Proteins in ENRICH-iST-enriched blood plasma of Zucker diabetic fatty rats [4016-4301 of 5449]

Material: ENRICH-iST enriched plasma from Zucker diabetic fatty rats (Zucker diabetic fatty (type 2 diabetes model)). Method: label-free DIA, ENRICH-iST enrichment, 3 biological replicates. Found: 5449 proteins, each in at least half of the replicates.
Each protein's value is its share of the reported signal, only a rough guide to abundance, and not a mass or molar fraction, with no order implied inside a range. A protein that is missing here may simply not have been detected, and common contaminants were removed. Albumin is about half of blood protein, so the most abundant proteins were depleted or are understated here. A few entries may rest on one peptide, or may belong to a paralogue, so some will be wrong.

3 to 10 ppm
  AABR07028748.1
  AABR07072539.5
  Aamdc
  Acbd5
  Acox2
  Adam23
  Adamts15
  Aebp1
  Agpat4
  Ak1
  Akap9
  Akt2
  Aldh3b1
  Anapc7
  Ankh
  Ankrd16
  Ankzf1
  Apba3
  Apip
  Arfgef1
  Arhgap23
  Arhgef40
  Asns
  Atg4b
  Atpaf1
  Babam2
  Borcs7
  Bpifa6
  Bst2
  Cacna1f
  Capn8
  Card9
  Carmil1
  Cars2
  Ccdc88b
  Ccl6
  Ccn1
  Cd248
  Cdc16
  Cdc27
  Cdk17
  Cdk2
  Cela2a
  Ces1d
  Cetn1
  Chmp6
  Chp1
  Chpf2
  Chst14
  Ciao2a
  Ckap2
  Clpx
  Cnnm3
  Cnot2
  Cnot4
  Cnot9
  Col11a2
  Colgalt1
  Commd8
  Comtd1
  Coq8b
  Cpeb2
  Cpped1
  Cryz
  Csf1
  Csnk2b
  Ctdspl
  Ctso
  Cul1
  Cyth2
  Dhrs4
  Dmac2l
  Dnajc21
  Dnajc8
  Dnph1
  Dpagt1
  Dpy30
  Dstyk
  Ece1
  ENSRNOG00000062762
  ENSRNOG00000066958
  ENSRNOG00000067516
  Eny2
  Ewsr1
  Exoc2
  Exoc6
  Fam91a1
  Fat1
  Fech
  Fes
  Fez2
  Fgd4
  Fmod
  Fpgt
  Galk2
  Galt
  Gamt
  Gas6
  Gbf1
  Gcnt4
  Gfer
  Ggt1
  Ggta1
  Glt8d1
  Gng14
  Gnpat
  Gnpda2
  Gnpnat1
  Gorab
  Gpt2
  Grsf1
  Gsap
  Gstt3
  H1-5
  Hacd3
  Haus1
  Haus4
  Haus5
  Hccs
  Hdac5
  Hmgb1
  Hmgcl
  Hnrnpa0
  Hnrnpc
  Hs2st1
  Hs3st3b1
  Hs6st1
  Hscb
  Hsd17b8
  Igdcc4
  Il1r2
  Irak4
  Irgq
  Jmy
  Kdm3b
  Khnyn
  Kifap3
  Klk5
  Lama2
  Lamb2
  Lat2
  Lefty2
  Letmd1
  Llgl2
  Lrsam1
  Lyrm9
  Man1c1
  Man2a2
  Mcat
  Mcfd2
  Mcl1
  Mctp1
  Mcub
  Meak7
  Met
  Mkrn2
  Mms19
  Mpc2
  Mrpl15
  Mrpl22
  Mrps17
  Mrps6
  Mstn
  Mvk
  Myl10
  Myo1f
  Nap1l5
  Ncf2
  Ncl
  Ndc1
  Nek3
  Npm1
  Npnt
  Nrdc
  Nts
  Nudt3
  Nudt9
  Pafah1b3
  Pals1
  Pan3
  Parp14
  Pck1
  Pdcd2
  Pfas
  Pggt1b
  Pi4k2b
  Pick1
  Pigs
  Pla2g15
  Plaat3
  Plau
  Pnpla7
  Polr2e
  Pomgnt2
  Ppm1f
  Ppox
  Ptdss1
  Ptk7
  Ptprf
  Ptprg
  Rasgrp3
  Rb1
  Rhoc
  Rictor
  Rig1
  Rint1
  Rnf10
  Rnf14
  Robo4
  Rpl4-ps1
  Rps6kb1
  Rptor
  S100a11
  Sarnp
  Sec24a
  Sele
  Sema3f
  Serpinb6b
  Sirpa
  Sirt3
  Slc15a4
  Slc1a3
  Slc24a3
  Slc30a7
  Slc35a3
  Slc41a3
  Slc43a1
  Slc4a7
  Slc66a3
  Slc7a6
  Smad1/Smad5
  Smg7
  Smim26
  Sms
  Smug1
  Sned1
  Snrpa
  Snrpc
  Snrpd3
  Snx25
  Sparc
  Spata2
  Sphk1
  Srpk1
  Srsf2
  Ssr3
  St3gal4
  St3gal6
  Stap1
  Stard10
  Supv3l1
  Syne3
  Tamm41
  Tarbp2
  Tax1bp1
  Tbc1d8b
  Tfpi
  Thbd
  Timm21
  Timm8b
  Tinagl1
  Tmem185a
  Tmem88
  Tmub1
  Tnn
  Trappc1
  Trmt10c
  Trpc6
  Trpm7
  Tsc22d3
  Tsn
  Tuba3a
  Txndc15
  Ube2g1
  Upf3a
  Vars2
  Vps33a
  Vps41
  Washc5
  Wdr81
  Xiap
  Xxylt1
  Yme1l1
  Zfyve1
  Znf622
  Zng1